Proteome of human OCI-AML3 leukemia cells 4 days after inducible ALAS1 targeting versus control sgRNA

OCI-AML3 acute myeloid leukemia cells expressed a doxycycline-inducible guide RNA against ALAS1 or a scrambled control guide, and whole-cell proteomes were compared four days after induction. ALAS1 is the mitochondrial enzyme that commits glycine and succinyl-CoA to heme synthesis. Loss of ALAS1 should deplete heme, which many cytochromes and respiratory complex IV need for assembly and stability.

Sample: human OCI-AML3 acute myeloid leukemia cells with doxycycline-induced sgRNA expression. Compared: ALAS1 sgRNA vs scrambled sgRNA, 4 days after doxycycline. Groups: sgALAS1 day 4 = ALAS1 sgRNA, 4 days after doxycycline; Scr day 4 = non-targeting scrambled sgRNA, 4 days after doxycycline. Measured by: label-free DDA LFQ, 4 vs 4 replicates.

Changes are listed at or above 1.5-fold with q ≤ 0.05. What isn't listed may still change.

Of 3985 proteins tested, 4 were higher and 13 lower in “sgALAS1 day 4” than in “Scr day 4”.

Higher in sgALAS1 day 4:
RNA polymerase I-specific transcription initiation factor RRN3 (RRN3/RRN3P2): 2.5x, 3/3 agree, q=0.04; Histone RNA hairpin-binding protein (SLBP): 1.7x, 2/2 agree, q=0.04; Exocyst complex component 1 (EXOC1): 1.6x, 3/3 agree, q=0.03; Ubiquinol-cytochrome c reductase complex assembly factor 2 (UQCC2): 1.5x, 4/4 agree, q=0.04.

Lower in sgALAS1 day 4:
Galectin-8 (LGALS8): 2.3x, 2/2 agree, q=0.05; Tubulin alpha-4A chain (TUBA4A): 2.2x, 4/4 agree, q=0.002; Cytochrome c (CYCS): 2.1x, 4/4 agree, q=0.0006; Lymphocyte-specific protein 1 (LSP1): 2x, 4/4 agree, q=0.04; Non-histone chromosomal protein HMG-14 (HMGN1): 1.9x, 3/3 agree, q=0.02; Lanosterol 14-alpha demethylase (CYP51A1): 1.9x, 4/4 agree, q=1e-06; Anion exchange protein 2 (SLC4A2): 1.8x, 3/3 agree, q=0.02; Platelet glycoprotein 4 (CD36): 1.8x, 4/4 agree, q=0.01; NADPH oxidase 2 (CYBB): 1.6x, 4/4 agree, q=6e-05; Fructose-1,6-bisphosphatase 1 (FBP1): 1.6x, 2/2 agree, q=0.03; Cytochrome c oxidase subunit 5B, mitochondrial (COX5B): 1.6x, 4/4 agree, q=0.003; Cytochrome b-245 light chain (CYBA): 1.6x, 4/4 agree, q=0.02; Monocyte differentiation antigen CD14 (CD14): 1.5x, 4/4 agree, q=0.04.

Many of the proteins that fall are heme-dependent: cytochrome c, CYP51A1 and the two subunits of the flavocytochrome b558, CYBB and CYBA. The complex IV subunit COX5B also falls. The monocytic surface proteins CD14 and CD36 are lower as well. The targeted and control cells are separately transduced cultures.